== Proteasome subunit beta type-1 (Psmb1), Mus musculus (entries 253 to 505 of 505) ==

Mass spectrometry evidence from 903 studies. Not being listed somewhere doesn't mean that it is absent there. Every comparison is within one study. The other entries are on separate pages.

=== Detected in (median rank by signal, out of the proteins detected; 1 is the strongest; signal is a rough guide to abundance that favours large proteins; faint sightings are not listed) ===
• tibialis anterior muscle | rank 580 of 1900 (4 studies, 510 to 640)
• feces (microbial community with Mus musculus) | rank 370 of 750 (1 study)
• ileum (Mus musculus with Schistosoma mansoni) | rank 440 of 1100 (1 study)
• circle of Willis | rank 840 of 4000 (1 study)
• gastrocnemius muscle | rank 740 of 3100 (6 studies, 520 to 2300)
• suprachiasmatic nucleus | rank 520 of 1500 (1 study)
• prefrontal cortex | rank 1000 of 5600 (4 studies, 840 to 2700)
• extensor digitorum longus muscle | rank 800 of 3400 (2 studies, 670 to 920)
• bone marrow | rank 700 of 2600 (5 studies, 450 to 910)
• blood serum | rank 400 of 840 (3 studies, 220 to 490)
• reticulocytes | rank 630 of 2000 (1 study)
• cortical astrocytes | rank 870 of 3900 (2 studies, 460 to 1300)
• mast cells | rank 1100 of 6600 (1 study)
• heart infarct border zone | rank 760 of 2900 (1 study)
• spinal cord stem cell cultures | rank 980 of 4900 (1 study)
• MH22a cells | rank 1100 of 6300 (1 study)
• skin fibroblasts | rank 1000 of 5400 (1 study)
• soleus muscle | rank 920 of 4200 (7 studies, 520 to 2000)
• brain endothelial cells | rank 860 of 3700 (6 studies, 510 to 1300)
• seminal vesicle | rank 340 of 560 (1 study)
• hypothalamus | rank 900 of 3900 (9 studies, middle half 750 to 1100)
• hepatocytes | rank 900 of 3900 (5 studies, 290 to 1700)
• 4-cell embryo | rank 600 of 1700 (4 studies, 490 to 960)
• renal proximal tubule cells | rank 650 of 2000 (1 study)
• heart | rank 870 of 3600 (35 studies, middle half 760 to 1200)
• lacrimal gland | rank 560 of 1500 (1 study)
• blood basophils | rank 890 of 3700 (1 study)
• lymph node T cells | rank 1200 of 7000 (1 study)
• lung tumor | rank 1000 of 5000 (2 studies, 660 to 1400)
• skeletal muscle endothelial cells | rank 420 of 810 (1 study)
• liver sinusoidal endothelial cells | rank 1200 of 6500 (1 study)
• aortic root | rank 740 of 2400 (1 study)
• cardiomyocytes | rank 940 of 3900 (2 studies, 640 to 1200)
• alveolar type 2 cells | rank 920 of 3700 (1 study)
• cecal submucosal edema | rank 680 of 2100 (1 study)
• lymph node fibroblastic reticular cells | rank 790 of 2800 (1 study)
• RIL-175 cells | rank 660 of 1900 (1 study)
• aortic arch | rank 670 of 1900 (2 studies, 590 to 750)
• cerebellum | rank 920 of 3600 (11 studies, middle half 740 to 1000)
• cecum | rank 990 of 4200 (1 study)
• flexor digitorum brevis muscle | rank 630 of 1700 (1 study)
• muscle | rank 920 of 3500 (2 studies, 670 to 1200)
• dorsal root ganglion macrophages | rank 670 of 1900 (1 study)
• EpH4 cells | rank 670 of 1800 (1 study)
• spinal cord neural stem cells | rank 1200 of 5400 (1 study)
• mIMCD-3 cells | rank 1100 of 5100 (2 studies, 800 to 1500)
• forebrain | rank 1100 of 4700 (2 studies, 650 to 1600)
• submandibular gland | rank 1000 of 3900 (1 study)
• liver endothelial cells | rank 1000 of 4100 (1 study)
• heart left ventricle | rank 880 of 2900 (7 studies, 760 to 1800)
• liver-recruited macrophages | rank 1100 of 4600 (1 study)
• diaphragm | rank 1300 of 6100 (1 study)
• sublingual gland | rank 1000 of 3900 (1 study)
• cortical GFP-negative cells | rank 1100 of 3900 (2 studies, 860 to 1300)
• synovial fluid | rank 750 of 2000 (1 study)
• heart endothelial cells | rank 490 of 820 (1 study)
• nucleus accumbens | rank 720 of 1700 (4 studies, 420 to 840)
• middle cerebral artery | rank 570 of 1100 (1 study)
• pulmonary artery smooth muscle cells | rank 840 of 2200 (1 study)
• Paneth cells (Mus musculus with Salmonella enterica) | rank 1200 of 4600 (1 study)
• Paneth cells | rank 1200 of 4600 (1 study)
• RAW264.7 cells (Mus musculus with Streptococcus suis) | rank 970 of 2800 (1 study)
• CT26 cells | rank 840 of 2100 (1 study)
• ventral mesencephalon | rank 710 of 1500 (1 study)
• ventral tegmental area | rank 1100 of 3200 (1 study)
• thalamus | rank 1400 of 5200 (2 studies, 800 to 1900)
• oocytes | rank 850 of 2000 (8 studies, middle half 640 to 980)
• caudate putamen | rank 730 of 1500 (1 study)
• tendon | rank 1000 of 3000 (2 studies, 760 to 1300)
• colon crypt stem cells | rank 770 of 1600 (1 study)
• motor cortex | rank 880 of 2100 (1 study)
• medial forebrain bundle | rank 750 of 1500 (1 study)
• colon absorptive progenitor cells | rank 790 of 1600 (1 study)
• B16 cells | rank 1500 of 5600 (1 study)
• embryo head | rank 1700 of 7400 (1 study)
• triceps brachii muscle | rank 910 of 2000 (1 study)
• type II pneumocytes | rank 820 of 1600 (1 study)
• kidney abscess (Mus musculus with Staphylococcus aureus) | rank 940 of 2100 (1 study)
• Purkinje cells | rank 1100 of 2600 (1 study)
• colon enterocytes | rank 820 of 1500 (1 study)
• cochlea | rank 760 of 1300 (1 study)
• abscess interface (Mus musculus with Staphylococcus aureus) | rank 1000 of 2200 (1 study)
• trachea | rank 780 of 1300 (1 study)
• hematopoietic stem cells | rank 860 of 1500 (3 studies, 620 to 4000)
• full-grown oocytes | rank 1300 of 3200 (2 studies, 800 to 1800)
• LLC cells | rank 1800 of 5500 (1 study)
• quadriceps muscle | rank 1400 of 3100 (3 studies, 880 to 2700)
• right atrium | rank 1900 of 5500 (2 studies, 770 to 3000)
• colon epithelial cells | rank 1700 of 4700 (5 studies, 660 to 3100)
• cerebrospinal fluid | rank 1100 of 2000 (2 studies, 900 to 1400)
• KPK cells | rank 1600 of 3700 (1 study)
• induced regulatory T cells | rank 1600 of 3800 (1 study)
• urine | rank 1400 of 2000 (1 study)
• gastric epithelial cells | rank 2100 of 4400 (1 study)
• KP-1 cells | rank 1900 of 3600 (1 study)
• Th17 cells | rank 2200 of 4600 (2 studies, 360 to 4100)
• mini-oocytes | rank 2700 of 6000 (1 study)
• colon epithelium (Mus musculus with Citrobacter rodentium) | rank 2800 of 6300 (1 study)
• ML-1 cells | rank 3200 of 7000 (1 study)
• B16-F10 cells | rank 3400 of 7400 (1 study)
• mixed forebrain culture | rank 2300 of 3300 (1 study)
• mammary xenograft tumor (Homo sapiens with Mus musculus) | rank 4200 of 8100 (1 study)

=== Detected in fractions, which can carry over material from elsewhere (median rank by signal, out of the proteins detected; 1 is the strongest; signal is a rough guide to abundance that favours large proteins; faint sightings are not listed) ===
• testis, extracellular vesicles | rank 9 of 500 (1 study)
• cortical neurons, membranes | rank 51 of 1900 (1 study)
• C2C12 cells, extracellular vesicles | rank 40 of 540 (1 study)
• cortical cultures, culture medium (Mus musculus with Human alphaherpesvirus 1) | rank 92 of 2600 (1 study)
• cortical cultures, culture medium | rank 95 of 2500 (1 study)
• brain microvessels, microvascular fragments | rank 210 of 9100 (1 study)
• mesothelial cells, cytosol | rank 160 of 4200 (1 study)
• neocortex, 80S ribosomes | rank 130 of 2200 (1 study)
• cortical neuron soma, soma | rank 210 of 5800 (1 study)
• small intestinal epithelial cells, cytosol | rank 200 of 4900 (1 study)
• cortical neuron neurites, neurites | rank 190 of 4500 (1 study)
• SCLC cells, extracellular vesicles | rank 140 of 2300 (1 study)
• bone marrow-derived macrophages, culture medium | rank 100 of 1200 (1 study)
• C2C12 cells, nucleus | rank 230 of 5800 (1 study)
• stem cells, chromatin | rank 200 of 4300 (1 study)
• brain endothelial cells, extracellular vesicles | rank 220 of 4900 (1 study)
• macrophages, ribosomes | rank 130 of 1400 (1 study)
• lung, extracellular vesicles | rank 180 of 2600 (1 study)
• gonadal white adipocytes, culture medium | rank 290 of 6900 (1 study)
• pancreatic cancer cells, culture medium | rank 190 of 2800 (1 study)
• cancer-associated fibroblasts, culture medium | rank 220 of 3400 (1 study)
• embryonic stem cells, nucleus | rank 250 of 4200 (1 study)
• bone marrow, cytoplasm | rank 340 of 7300 (1 study)
• bone marrow neutrophils, neutrophil extracellular traps (Mus musculus with SFTS virus) | rank 260 of 4200 (1 study)
• embryonic fibroblasts, culture medium | rank 200 of 2300 (2 studies, 170 to 220)
• bone marrow-derived macrophages, extracellular vesicles | rank 120 of 830 (1 study)
• small intestine, extracellular vesicles | rank 130 of 900 (1 study)
• neocortex, polysomes | rank 200 of 2000 (1 study)
• brown adipocytes, mitochondria | rank 260 of 3200 (1 study)
• hippocampus, cytosol | rank 400 of 7800 (1 study)
• forebrain, ribosome-enriched fraction | rank 96 of 400 (1 study)
• hepatic stellate cells, cytosol | rank 270 of 3100 (1 study)
• cerebral cortex, cytosol | rank 450 of 8200 (1 study)
• embryonic fibroblasts, cytoplasm | rank 220 of 2000 (1 study)
• RAW264.7 cells, culture medium | rank 130 of 680 (1 study)
• embryonic tissues, ribosomes | rank 120 of 570 (1 study)
• bone marrow neutrophils, neutrophil extracellular traps | rank 360 of 4600 (1 study)
• lung, nuclear extract | rank 480 of 7400 (1 study)
• C2C12 myotubes, culture medium | rank 200 of 1200 (1 study)
• hepatocytes, culture medium | rank 210 of 1400 (1 study)
• bone marrow c-Kit+ cells, culture medium | rank 180 of 1000 (1 study)
• fibroblasts, culture medium | rank 250 of 1900 (2 studies, 150 to 360)
• liver, membranes | rank 350 of 3500 (1 study)
• embryonic stem cells, cytosol | rank 370 of 3300 (1 study)
• primary neurons, culture medium | rank 140 of 470 (1 study)
• astrocytes, culture medium | rank 380 of 3400 (1 study)
• pancreas, soluble fraction | rank 420 of 4000 (1 study)
• C2C12 cells, cytoplasm | rank 550 of 6900 (1 study)
• 9091 pancreatic cancer cells, culture medium | rank 340 of 2700 (1 study)
• primary hepatocytes, culture medium | rank 360 of 2900 (1 study)
• liver, nuclear extract | rank 550 of 6500 (1 study)
• embryonic stem cells, ribosome-associated proteins | rank 190 of 730 (1 study)
• Neuro-2a cells, soluble fraction | rank 250 of 1300 (1 study)
• kidney, nuclear extract | rank 600 of 7200 (1 study)
• MC38 cells, culture medium | rank 300 of 1800 (1 study)
• Melan-a cells, culture medium | rank 220 of 850 (1 study)
• embryonic stem cells, ribosome pellet | rank 200 of 730 (1 study)
• adipocytes, extracellular vesicles | rank 240 of 1000 (1 study)
• MIN6 cells, culture medium | rank 250 of 1100 (1 study)
• frontal cortex, synaptosomes | rank 420 of 3000 (1 study)
• retina photoreceptor segments, photoreceptor segments | rank 420 of 3000 (1 study)
• liver, extracellular vesicles | rank 280 of 1400 (1 study)
• skeletal muscle, insoluble fraction | rank 330 of 1800 (1 study)
• embryonic fibroblasts, chromatin gradient fraction 2 | rank 350 of 1900 (1 study)
• retina, membranes | rank 520 of 4200 (1 study)
• skeletal muscle, cytosol | rank 330 of 1500 (1 study)
• cortical neurons, axons | rank 300 of 1100 (1 study)
• skeletal muscle, soluble fraction | rank 480 of 3100 (1 study)
• Tm1 cells, culture medium | rank 270 of 940 (1 study)
• liver, cytoplasm | rank 720 of 6600 (1 study)
• brain endothelial cells, culture medium | rank 400 of 2000 (1 study)
• retina outer nuclear layer, outer nuclear layer | rank 500 of 3200 (1 study)
• GT1-7 cells, light organelle pellet | rank 540 of 3500 (1 study)
• hippocampus, soluble fraction | rank 350 of 1500 (1 study)
• cerebellar neurons, axons | rank 310 of 1100 (1 study)
• E0771 LM2 cells, plasma membrane | rank 540 of 3300 (1 study)
• placenta, extracellular vesicles | rank 330 of 1200 (1 study)
• MC3T3-E1 cells, matrix vesicles | rank 400 of 1600 (1 study)
• embryonic fibroblasts, membranes | rank 610 of 3700 (1 study)
• small intestinal epithelial cells, membranes | rank 810 of 6400 (1 study)
• induced regulatory T cells, cell surface | rank 540 of 2400 (1 study)
• iKras PDAC cells, OOPS organic phase | rank 620 of 2800 (1 study)
• T-cell blasts, T-cell immunological synaptosomes | rank 680 of 3300 (1 study)
• 8661 pancreatic cancer cells, culture medium | rank 610 of 2600 (1 study)
• dental epithelium, nucleus | rank 540 of 2000 (1 study)
• mesothelial cells, membranes | rank 950 of 6000 (1 study)
• liver, nucleus | rank 690 of 2800 (1 study)
• cerebral cortex, synaptosomes | rank 1100 of 6400 (2 studies, 940 to 1200)
• T-cell blasts, exosomes | rank 740 of 3100 (1 study)
• brain, membranes | rank 640 of 2300 (2 studies, 320 to 970)
• bone marrow, membranes | rank 1300 of 8500 (1 study)
• tail tendon, soluble fraction | rank 710 of 2600 (1 study)
• hepatic stellate cells, membranes | rank 880 of 3900 (1 study)
• gastrocnemius muscle, soluble fraction | rank 950 of 4300 (1 study)
• heart left ventricle, soluble fraction | rank 1100 of 5500 (1 study)
• MH-S cells, extracellular vesicles | rank 970 of 4300 (1 study)
• liver, post-nuclear supernatant | rank 930 of 3800 (1 study)
• brain, synaptoneurosomes | rank 1000 of 4300 (1 study)
• hippocampus, synaptosomes | rank 1200 of 5000 (3 studies, 1000 to 1200)
• brain, synaptic vesicles | rank 930 of 3100 (1 study)
• striatum, synaptosomes | rank 1500 of 7800 (1 study)
• inferior colliculus, synaptosome-enriched P2 fraction | rank 1300 of 4700 (1 study)
• heart, membranes | rank 1300 of 4900 (1 study)
• cerebral cortex, synaptoneurosomes | rank 2600 of 8600 (1 study)

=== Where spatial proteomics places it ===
• proteasome | kidney, liver, tibialis anterior muscle, E14TG2a cells
• cytosol | RAW264.7 cells

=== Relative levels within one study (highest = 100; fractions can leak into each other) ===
• thymus 100, spleen 83, lung 35, kidney 6
• liver 100, brain 98, kidney 57
• small intestine 100, skeletal muscle 70, gonadal adipose tissue 69, heart 67, down to spleen 43
• fractions of neural stem cells: cytosol 100, whole 49, nucleus 13
• rod photoreceptors 100, cone photoreceptors 69, retina 18
• fractions of 4T1 cells: 2800 g pellet 100, small extracellular vesicles 65, large extracellular vesicles 62, motile vesicles 41, down to blebbisomes 28

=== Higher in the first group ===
• obese vs lean mice, SEC-isolated AdEVs — adipocyte-derived extracellular vesicles from epididymal white adipose tissue of male C57BL/6J mice, isolated by size-exclusion chromatography — 2.4x (n=4)
• insulin glargine vs vehicle, in Atm knockout — cerebellum of adult mice — 1.6x (n=3)
• hepatocyte-specific Atg7 knockout vs control — cytoplasmic fraction of livers from 3-month-old C57BL/6 mice — 1.7x
• day 21 vs day 7 of osteogenic differentiation — matrix vesicles isolated from extracellular matrix of MC3T3-E1 mouse osteoblast cultures — 1.9x (n=3)

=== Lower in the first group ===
• mTOR inhibitor (5 days) vs normal E4.5 — single pre-implantation mouse embryos — 1.9x (n=4)
• Stab2 knockout vs wild type — blood plasma of mice — 2.5x (n=5)
• 12 weeks high-fat diet vs chow diet, in wild type — brown adipose tissue of mice — 1.6x (n=4)
• CRM12 C. rodentium-attached cells (6 dpi) vs uninfected — EpCAM+ colonic epithelial cells sorted from distal colon of C57BL/6 mice — 1.3x (n=3)
• CYLD-deficient vs wild-type, day 4 of reprogramming — mouse embryonic fibroblasts and early iPSC colonies during reprogramming with Yamanaka factors — 1.7x (n=3)
• Coxiella burnetii infection vs uninfected — extracellular vesicles from J774 mouse macrophage cultures — 2.1x
• NRF1 knockout vs control — liver of adult C57BL/6 mice — 2.6x (n=12)
• p62 T352A knock-in vs p62 wild type, both with hepatocyte Atg7 knockout — cytoplasmic fraction of livers from 3-month-old C57BL/6 mice — 1.5x
• osmotic stress (sucrose 450 mosm/L, 24 h) vs control medium, both mock transfected — mouse embryonic fibroblast (MEF) cells — 1.5x (n=5)
• 4F mini-oocytes (day 21) vs in vivo fully grown oocytes — oocyte-like cells (mini-oocytes) induced in culture from mouse embryonic stem cells vs fully grown oocytes collected from ovaries of mice — 1.9x (n=3)
• 8F mini-oocytes (day 21) vs in vivo fully grown oocytes — oocyte-like cells (mini-oocytes) induced in culture from mouse embryonic stem cells vs fully grown oocytes collected from ovaries of mice — 1.8x (n=3)
• valinomycin with oleic acid vs valinomycin alone — mouse NIH-3T3 fibroblasts — 5.2x (n=3)
• 24 h 2D culture of primary hepatocytes vs whole liver — primary hepatocytes isolated from liver of adult male C57BL/6NTac mice and 2D-cultured vs liver of adult male C57BL/6NTac mice — 1.6x (n=8)

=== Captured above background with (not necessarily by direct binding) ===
• anti-EZH2 pull-down vs IgG control — immunoprecipitates from the cytoplasmic fraction of mouse B16 melanoma cells — 2x (n=3)
• doxycycline-induced V2 complementation vs no doxycycline — BiCAP GFP-trap pull-downs of FAM134B1-Venus fragment complexes from C2C12 myotubes — 2.9x (n=4)
• FAM134B1/FAM134B2 complex pull-down vs uninduced control — BiCAP GFP-trap pull-downs of FAM134B1-Venus fragment complexes from C2C12 myotubes — 3.4x (n=4)
• RACK2 pull-down vs beads without RACK2 — pull-downs with avidin beads from mouse liver lysate — 43x (n=2)
• GFP-liprin-α1 pull-down vs GFP alone, basal glucose — anti-GFP pull-downs from mouse MIN6 cells expressing GFP-liprin-α1 vs anti-GFP pull-downs from mouse MIN6 cells expressing GFP — quantified only in Liprin basal (n=3)
• APEX2-CCNF biotinylation with biotin-phenol vs without biotin-phenol — streptavidin pull-downs from mouse N2a cells stably expressing myc-APEX2-CCNF — quantified only in with biotin-phenol (n=3)
• wild-type Cplx4 peptide pull-down vs SNARE-binding-deficient mutant Cplx4 peptide pull-down — Cplx4 peptide affinity purifications from detergent extracts of adult mouse retina — 8.3x (n=6, technical repeats)
• R3 peptide pull-down vs A3 control peptide pull-down — pull-downs with biotinylated peptides from sciatic nerve axoplasm of mice — quantified only in R3 peptide (n=3)

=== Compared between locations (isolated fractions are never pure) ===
• MoVes vs large EVs — extracellular vesicles from mouse 4T1 breast cancer cells — 1.7x lower (n=3)
• brain capillary fraction vs whole brain lysate — Mus musculus — 2.9x lower (n=4)
• isolated brain endothelial cells vs full brain tissue — Mus musculus — 2x lower (n=4)
• kidney vs brain — Mus musculus — 1.8x lower (n=2)
• kidney vs liver, ZT10 — Mus musculus nuclear extract — 1.7x lower (n=3)
• liver vs kidney — Mus musculus — 1.5x higher (n=4)
• liver vs brain — Mus musculus — 1.5x higher (n=2)
• pericentric heterochromatin vs whole nuclei, liver — Mus musculus liver — 48x lower (n=3)
• lung vs kidney — Mus musculus — 4.6x higher (n=3)
• lung vs liver, ZT10 — Mus musculus nuclear extract — 1.8x lower (n=3)
• nucleus vs whole cell input — mouse neural stem cells — 3.8x lower (n=4)
• nucleus vs cytosol — mouse neural stem cells — 7.9x lower (n=4)
• TIS vs parental cell lysate — Mus musculus T-cell blasts — 1.5x lower (n=3)

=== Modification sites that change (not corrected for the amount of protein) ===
• Y149 phosphotyrosine (O09061): Fgfr2 lacking exon 18 vs full-length Fgfr2 — mouse NMuMG mammary epithelial cells stably expressing the indicated construct — 1.9x higher (n=3)